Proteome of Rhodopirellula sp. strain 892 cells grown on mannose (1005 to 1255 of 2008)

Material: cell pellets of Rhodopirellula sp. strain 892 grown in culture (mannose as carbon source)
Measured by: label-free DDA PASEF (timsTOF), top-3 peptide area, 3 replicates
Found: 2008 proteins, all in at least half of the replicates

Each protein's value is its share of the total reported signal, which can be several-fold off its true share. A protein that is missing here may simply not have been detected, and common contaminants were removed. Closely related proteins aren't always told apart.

1005. NNIAPDME_01948, hypothetical protein [82 ppm]
1006. NNIAPDME_05345, hypothetical protein [82 ppm]
1007. NNIAPDME_03136, hypothetical protein [82 ppm]
1008. NNIAPDME_00632, Xylose operon regulatory protein [82 ppm]
1009. NNIAPDME_04132, hypothetical protein [82 ppm]
1010. NNIAPDME_01044, 4-hydroxy-tetrahydrodipicolinate synthase [82 ppm]
1011. NNIAPDME_00067, Ribonuclease D [82 ppm]
1012. NNIAPDME_05932, hypothetical protein [82 ppm]
1013. NNIAPDME_02205, Glutamate-pyruvate aminotransferase AlaC [82 ppm]
1014. NNIAPDME_06139, Modulator of FtsH protease HflC [81 ppm]
1015. NNIAPDME_00131, Serine/threonine-protein kinase PknD [81 ppm]
1016. NNIAPDME_05891, hypothetical protein [81 ppm]
1017. NNIAPDME_05938, hypothetical protein [81 ppm]
1018. NNIAPDME_06153, hypothetical protein [81 ppm]
1019. NNIAPDME_01237, hypothetical protein [81 ppm]
1020. NNIAPDME_00908, hypothetical protein [81 ppm]
1021. NNIAPDME_03196, Serine/threonine-protein kinase PknD [81 ppm]
1022. NNIAPDME_05683, hypothetical protein [80 ppm]
1023. NNIAPDME_06488, D-xylose-proton symporter [80 ppm]
1024. NNIAPDME_05457, hypothetical protein [80 ppm]
1025. NNIAPDME_02300, Serine/threonine-protein kinase PknD [80 ppm]
1026. NNIAPDME_03820, Putative acetyltransferase [80 ppm]
1027. NNIAPDME_05655, hypothetical protein [80 ppm]
1028. NNIAPDME_01917, hypothetical protein [80 ppm]
1029. NNIAPDME_02637, SsrA-binding protein [80 ppm]
1030. NNIAPDME_03183, hypothetical protein [80 ppm]
1031. NNIAPDME_06456, hypothetical protein [79 ppm]
1032. NNIAPDME_01361, hypothetical protein [79 ppm]
1033. NNIAPDME_06445, hypothetical protein [79 ppm]
1034. NNIAPDME_04112, hypothetical protein [79 ppm]
1035. NNIAPDME_02038, hypothetical protein [79 ppm]
1036. NNIAPDME_01392, Serine/threonine-protein kinase PknD [78 ppm]
1037. NNIAPDME_01058, hypothetical protein [78 ppm]
1038. NNIAPDME_03867, hypothetical protein [77 ppm]
1039. NNIAPDME_04613, hypothetical protein [77 ppm]
1040. NNIAPDME_01146, Methylmalonyl-CoA carboxyltransferase 12S subunit [77 ppm]
1041. NNIAPDME_05784, Aspartate carbamoyltransferase [77 ppm]
1042. NNIAPDME_01531, hypothetical protein [77 ppm]
1043. NNIAPDME_00021, hypothetical protein [77 ppm]
1044. NNIAPDME_04088, Cobalt-dependent inorganic pyrophosphatase [76 ppm]
1045. NNIAPDME_05847, hypothetical protein [76 ppm]
1046. NNIAPDME_02216, hypothetical protein [76 ppm]
1047. NNIAPDME_06893, Olefin beta-lactone synthetase [76 ppm]
1048. NNIAPDME_02948, Response regulator rcp1 [76 ppm]
1049. NNIAPDME_01435, hypothetical protein [76 ppm]
1050. NNIAPDME_02636, Lipoprotein-releasing system ATP-binding protein LolD [76 ppm]
1051. NNIAPDME_02693, Bifunctional purine biosynthesis protein PurH [76 ppm]
1052. NNIAPDME_01831, hypothetical protein [76 ppm]
1053. NNIAPDME_06854, hypothetical protein [76 ppm]
1054. NNIAPDME_02391, hypothetical protein [75 ppm]
1055. NNIAPDME_02568, hypothetical protein [75 ppm]
1056. NNIAPDME_06293, hypothetical protein [75 ppm]
1057. NNIAPDME_06008, hypothetical protein [75 ppm]
1058. NNIAPDME_00294, Serine/threonine-protein kinase PknD [75 ppm]
1059. NNIAPDME_04983, hypothetical protein [75 ppm]
1060. NNIAPDME_05954, Sialic acid TRAP transporter small permease protein SiaQ [75 ppm]
1061. NNIAPDME_01548, Glutamate synthase [75 ppm]
1062. NNIAPDME_00233, S-adenosylmethionine synthase [75 ppm]
1063. NNIAPDME_00318, Sensor histidine kinase RcsC [75 ppm]
1064. NNIAPDME_03556, hypothetical protein [74 ppm]
1065. NNIAPDME_02826, hypothetical protein [74 ppm]
1066. NNIAPDME_06686, hypothetical protein [74 ppm]
1067. NNIAPDME_01288, hypothetical protein [74 ppm]
1068. NNIAPDME_01021, hypothetical protein [74 ppm]
1069. NNIAPDME_01706, Inositol 2-dehydrogenase/D-chiro-inositol 3-dehydrogenase [74 ppm]
1070. NNIAPDME_01535, hypothetical protein [73 ppm]
1071. NNIAPDME_02791, hypothetical protein [73 ppm]
1072. NNIAPDME_01475, Protein-glutamate methylesterase/protein-glutamine glutaminase [73 ppm]
1073. NNIAPDME_05303, hypothetical protein [73 ppm]
1074. NNIAPDME_02796, hypothetical protein [73 ppm]
1075. NNIAPDME_01769, hypothetical protein [73 ppm]
1076. NNIAPDME_03420, Serine/threonine-protein kinase PrkC [72 ppm]
1077. NNIAPDME_03729, N-acetylgalactosamine-6-O-sulfatase [72 ppm]
1078. NNIAPDME_01703, Holliday junction ATP-dependent DNA helicase RuvB [72 ppm]
1079. NNIAPDME_03326, hypothetical protein [72 ppm]
1080. NNIAPDME_03948, hypothetical protein [72 ppm]
1081. NNIAPDME_01060, hypothetical protein [71 ppm]
1082. NNIAPDME_05019, Serine/threonine-protein kinase PknD [71 ppm]
1083. NNIAPDME_03123, 50S ribosomal protein L32 [71 ppm]
1084. NNIAPDME_04990, Glutamate 5-kinase [71 ppm]
1085. NNIAPDME_01969, hypothetical protein [71 ppm]
1086. NNIAPDME_04732, hypothetical protein [70 ppm]
1087. NNIAPDME_02209, Serine/threonine-protein kinase PknD [70 ppm]
1088. NNIAPDME_03492, hypothetical protein [70 ppm]
1089. NNIAPDME_01066, RecBCD enzyme subunit RecB [70 ppm]
1090. NNIAPDME_06850, hypothetical protein [70 ppm]
1091. NNIAPDME_01323, hypothetical protein [70 ppm]
1092. NNIAPDME_06376, hypothetical protein [70 ppm]
1093. NNIAPDME_02644, hypothetical protein [70 ppm]
1094. NNIAPDME_04388, hypothetical protein [70 ppm]
1095. NNIAPDME_03142, General stress protein CTC [70 ppm]
1096. NNIAPDME_05331, Exodeoxyribonuclease 7 large subunit [70 ppm]
1097. NNIAPDME_06506, hypothetical protein [69 ppm]
1098. NNIAPDME_01389, LL-diaminopimelate aminotransferase [69 ppm]
1099. NNIAPDME_04776, Dipeptidyl aminopeptidase BII [69 ppm]
1100. NNIAPDME_01603, Ribonuclease [69 ppm]
1101. NNIAPDME_01530, Protein YhgF [69 ppm]
1102. NNIAPDME_04439, hypothetical protein [69 ppm]
1103. NNIAPDME_06796, hypothetical protein [68 ppm]
1104. NNIAPDME_00283, Serine/threonine-protein kinase PknD [68 ppm]
1105. NNIAPDME_01920, UDP-N-acetylglucosamine--peptide N-acetylglucosaminyltransferase GtfA subunit [68 ppm]
1106. NNIAPDME_01732, Aspartate--tRNA ligase [68 ppm]
1107. NNIAPDME_00121, hypothetical protein [68 ppm]
1108. NNIAPDME_02367, Bifunctional protein FolD protein [68 ppm]
1109. NNIAPDME_02975, hypothetical protein [68 ppm]
1110. NNIAPDME_04523, hypothetical protein [68 ppm]
1111. NNIAPDME_01854, Phosphoenolpyruvate-protein phosphotransferase [68 ppm]
1112. NNIAPDME_02407, hypothetical protein [67 ppm]
1113. NNIAPDME_02702, hypothetical protein [67 ppm]
1114. NNIAPDME_01167, 3-oxoacyl-[acyl-carrier-protein] synthase 3 [67 ppm]
1115. NNIAPDME_03231, hypothetical protein [67 ppm]
1116. NNIAPDME_03931, hypothetical protein [67 ppm]
1117. NNIAPDME_03325, hypothetical protein [66 ppm]
1118. NNIAPDME_02207, hypothetical protein [66 ppm]
1119. NNIAPDME_04597, hypothetical protein [66 ppm]
1120. NNIAPDME_06286, hypothetical protein [66 ppm]
1121. NNIAPDME_04925, Na(+)-translocating NADH-quinone reductase subunit A [66 ppm]
1122. NNIAPDME_03503, 3-isopropylmalate dehydratase large subunit [65 ppm]
1123. NNIAPDME_06525, hypothetical protein [65 ppm]
1124. NNIAPDME_03115, hypothetical protein [65 ppm]
1125. NNIAPDME_03762, Transcription elongation factor GreA [65 ppm]
1126. NNIAPDME_06530, hypothetical protein [65 ppm]
1127. NNIAPDME_05634, hypothetical protein [65 ppm]
1128. NNIAPDME_04725, hypothetical protein [65 ppm]
1129. NNIAPDME_06750, hypothetical protein [65 ppm]
1130. NNIAPDME_02932, Phosphoribosylformylglycinamidine cyclo-ligase [65 ppm]
1131. NNIAPDME_03960, 5 6 7 8-tetrahydromethanopterin hydro-lyase [65 ppm]
1132. NNIAPDME_05465, Protoheme IX farnesyltransferase 1 [64 ppm]
1133. NNIAPDME_03441, hypothetical protein [64 ppm]
1134. NNIAPDME_03283, Serine/threonine-protein kinase PknD [64 ppm]
1135. NNIAPDME_02732, hypothetical protein [64 ppm]
1136. NNIAPDME_01131, hypothetical protein [64 ppm]
1137. NNIAPDME_05931, hypothetical protein [63 ppm]
1138. NNIAPDME_03574, Serine/threonine-protein kinase PknD [63 ppm]
1139. NNIAPDME_01091, hypothetical protein [63 ppm]
1140. NNIAPDME_03785, Silver exporting P-type ATPase [63 ppm]
1141. NNIAPDME_02339, hypothetical protein [63 ppm]
1142. NNIAPDME_04309, hypothetical protein [63 ppm]
1143. NNIAPDME_00857, Phthioceranic/hydroxyphthioceranic acid synthase [63 ppm]
1144. NNIAPDME_00062, hypothetical protein [63 ppm]
1145. NNIAPDME_04382, hypothetical protein [63 ppm]
1146. NNIAPDME_01713, Undecaprenyl-phosphate 4-deoxy-4-formamido-L-arabinose transferase [63 ppm]
1147. NNIAPDME_01348, hypothetical protein [62 ppm]
1148. NNIAPDME_06087, CTP synthase [62 ppm]
1149. NNIAPDME_04989, hypothetical protein [62 ppm]
1150. NNIAPDME_00218, hypothetical protein [62 ppm]
1151. NNIAPDME_04685, Acetyl-coenzyme A synthetase [62 ppm]
1152. NNIAPDME_05385, hypothetical protein [62 ppm]
1153. NNIAPDME_04684, Serine/threonine-protein kinase PknD [62 ppm]
1154. NNIAPDME_05676, hypothetical protein [61 ppm]
1155. NNIAPDME_06748, hypothetical protein [61 ppm]
1156. NNIAPDME_05469, hypothetical protein [61 ppm]
1157. NNIAPDME_01052, Asparagine synthetase [glutamine-hydrolyzing] 1 [61 ppm]
1158. NNIAPDME_04537, hypothetical protein [61 ppm]
1159. NNIAPDME_02703, hypothetical protein [60 ppm]
1160. NNIAPDME_01740, Serine/threonine-protein kinase PknD [60 ppm]
1161. NNIAPDME_01439, hypothetical protein [60 ppm]
1162. NNIAPDME_05704, DNA topoisomerase 3 [60 ppm]
1163. NNIAPDME_01010, Fumarate hydratase class II [60 ppm]
1164. NNIAPDME_03578, hypothetical protein [60 ppm]
1165. NNIAPDME_05771, UvrABC system protein A [60 ppm]
1166. NNIAPDME_00076, hypothetical protein [60 ppm]
1167. NNIAPDME_02590, hypothetical protein [59 ppm]
1168. NNIAPDME_02310, hypothetical protein [59 ppm]
1169. NNIAPDME_00698, Phosphatidylserine decarboxylase proenzyme [59 ppm]
1170. NNIAPDME_02161, hypothetical protein [59 ppm]
1171. NNIAPDME_01203, hypothetical protein [59 ppm]
1172. NNIAPDME_04122, Adenylate kinase [59 ppm]
1173. NNIAPDME_00316, Release factor glutamine methyltransferase [59 ppm]
1174. NNIAPDME_01036, Cold shock protein 2 [59 ppm]
1175. NNIAPDME_01587, hypothetical protein [59 ppm]
1176. NNIAPDME_03107, Putative nuclease YhcG [59 ppm]
1177. NNIAPDME_01277, Type 3 secretion system secretin [59 ppm]
1178. NNIAPDME_02254, hypothetical protein [59 ppm]
1179. NNIAPDME_01613, ATP-dependent RNA helicase DeaD [58 ppm]
1180. NNIAPDME_00771, hypothetical protein [58 ppm]
1181. NNIAPDME_06753, Transcription antitermination protein RfaH [58 ppm]
1182. NNIAPDME_01308, hypothetical protein [58 ppm]
1183. NNIAPDME_01545, hypothetical protein [58 ppm]
1184. NNIAPDME_06824, hypothetical protein [58 ppm]
1185. NNIAPDME_04673, Sodium/glutamate symporter [58 ppm]
1186. NNIAPDME_02716, hypothetical protein [57 ppm]
1187. NNIAPDME_06511, hypothetical protein [57 ppm]
1188. NNIAPDME_02753, putative fatty acid methyltransferase [57 ppm]
1189. NNIAPDME_01930, hypothetical protein [57 ppm]
1190. NNIAPDME_00309, hypothetical protein [57 ppm]
1191. NNIAPDME_03586, DNA polymerase III subunit alpha [56 ppm]
1192. NNIAPDME_04882, hypothetical protein [56 ppm]
1193. NNIAPDME_03132, Pyruvate kinase [56 ppm]
1194. NNIAPDME_02034, hypothetical protein [56 ppm]
1195. NNIAPDME_02578, hypothetical protein [56 ppm]
1196. NNIAPDME_04894, Adaptive-response sensory-kinase SasA [56 ppm]
1197. NNIAPDME_01110, Phosphoserine phosphatase SerB2 [56 ppm]
1198. NNIAPDME_02772, hypothetical protein [56 ppm]
1199. NNIAPDME_04790, hypothetical protein [55 ppm]
1200. NNIAPDME_00248, K(+)/H(+) antiporter NhaP [55 ppm]
1201. NNIAPDME_06468, Vitamin B12 import ATP-binding protein BtuD [55 ppm]
1202. NNIAPDME_00312, hypothetical protein [55 ppm]
1203. NNIAPDME_04307, hypothetical protein [55 ppm]
1204. NNIAPDME_04009, hypothetical protein [54 ppm]
1205. NNIAPDME_01786, putative transporter [54 ppm]
1206. NNIAPDME_03396, Inner membrane protein YgaP [54 ppm]
1207. NNIAPDME_04779, hypothetical protein [54 ppm]
1208. NNIAPDME_04671, Tryptophan--tRNA ligase [54 ppm]
1209. NNIAPDME_02247, hypothetical protein [54 ppm]
1210. NNIAPDME_05500, hypothetical protein [54 ppm]
1211. NNIAPDME_03126, Acyl carrier protein [54 ppm]
1212. NNIAPDME_03866, hypothetical protein [53 ppm]
1213. NNIAPDME_04576, Serine/threonine-protein kinase PknD [53 ppm]
1214. NNIAPDME_03088, hypothetical protein [53 ppm]
1215. NNIAPDME_02857, hypothetical protein [53 ppm]
1216. NNIAPDME_05652, Aspartate aminotransferase [53 ppm]
1217. NNIAPDME_00489, hypothetical protein [53 ppm]
1218. NNIAPDME_03009, hypothetical protein [53 ppm]
1219. NNIAPDME_02858, Translation initiation factor IF-1 [53 ppm]
1220. NNIAPDME_02259, ATP-dependent DNA helicase RecG [53 ppm]
1221. NNIAPDME_01921, D-inositol-3-phosphate glycosyltransferase [53 ppm]
1222. NNIAPDME_03603, Elongation factor Ts [53 ppm]
1223. NNIAPDME_02360, Acetyl-coenzyme A carboxylase carboxyl transferase subunit alpha [52 ppm]
1224. NNIAPDME_03179, hypothetical protein [52 ppm]
1225. NNIAPDME_02164, Polyamine aminopropyltransferase [52 ppm]
1226. NNIAPDME_02658, Thiol-disulfide oxidoreductase ResA [52 ppm]
1227. NNIAPDME_05129, hypothetical protein [52 ppm]
1228. NNIAPDME_03583, hypothetical protein [51 ppm]
1229. NNIAPDME_05134, Endonuclease III [51 ppm]
1230. NNIAPDME_06528, hypothetical protein [51 ppm]
1231. NNIAPDME_05124, hypothetical protein [51 ppm]
1232. NNIAPDME_04650, UDP-glucose:undecaprenyl-phosphate glucose-1-phosphate transferase [51 ppm]
1233. NNIAPDME_03661, hypothetical protein [51 ppm]
1234. NNIAPDME_02558, dTDP-glucose 4 6-dehydratase [51 ppm]
1235. NNIAPDME_06513, hypothetical protein [51 ppm]
1236. NNIAPDME_04091, hypothetical protein [51 ppm]
1237. NNIAPDME_00751, Inositol 2-dehydrogenase/D-chiro-inositol 3-dehydrogenase [51 ppm]
1238. NNIAPDME_00676, Phosphoribosylformylglycinamidine synthase subunit PurL [51 ppm]
1239. NNIAPDME_01364, Ribose-phosphate pyrophosphokinase [50 ppm]
1240. NNIAPDME_02627, hypothetical protein [50 ppm]
1241. NNIAPDME_05774, Anthranilate synthase component 1 [50 ppm]
1242. NNIAPDME_00643, hypothetical protein [50 ppm]
1243. NNIAPDME_02099, hypothetical protein [50 ppm]
1244. NNIAPDME_00991, 3' 5'-cyclic adenosine monophosphate phosphodiesterase CpdA [50 ppm]
1245. NNIAPDME_01449, dTDP-3-amino-3 4 6-trideoxy-alpha-D-glucose transaminase [50 ppm]
1246. NNIAPDME_03112, Sensor histidine kinase RcsC [50 ppm]
1247. NNIAPDME_00697, hypothetical protein [49 ppm]
1248. NNIAPDME_01034, Holliday junction ATP-dependent DNA helicase RuvA [49 ppm]
1249. NNIAPDME_00127, Vitamin B12 import ATP-binding protein BtuD [49 ppm]
1250. NNIAPDME_06635, Lipid A biosynthesis lauroyltransferase [49 ppm]
1251. NNIAPDME_01394, hypothetical protein [49 ppm]
1252. NNIAPDME_06424, Myo-inositol 2-dehydrogenase [49 ppm]
1253. NNIAPDME_03480, hypothetical protein [49 ppm]
1254. NNIAPDME_00287, Delta-aminolevulinic acid dehydratase [49 ppm]
1255. NNIAPDME_03331, Acetolactate synthase isozyme 2 large subunit [49 ppm]